# MSMEG_5511 (von Willebrand factor, type A) in Mycolicibacterium smegmatis

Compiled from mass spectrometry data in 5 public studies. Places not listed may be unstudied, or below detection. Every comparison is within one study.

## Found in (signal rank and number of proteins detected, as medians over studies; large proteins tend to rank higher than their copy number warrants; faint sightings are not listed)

cultured cells [#1100 of 3600 (5 studies, 780 to 1400)]

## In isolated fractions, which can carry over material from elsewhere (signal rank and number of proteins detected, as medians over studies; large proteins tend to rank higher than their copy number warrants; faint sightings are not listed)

cultured cells, ribosomes [#670 of 3100 (1 study)]

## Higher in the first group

Mycolicibacterium smegmatis MC2 155 cultures grown in 7H9 medium | heat shock 45 °C for 3 h vs 37 °C, wild type | 1.6× (n=3)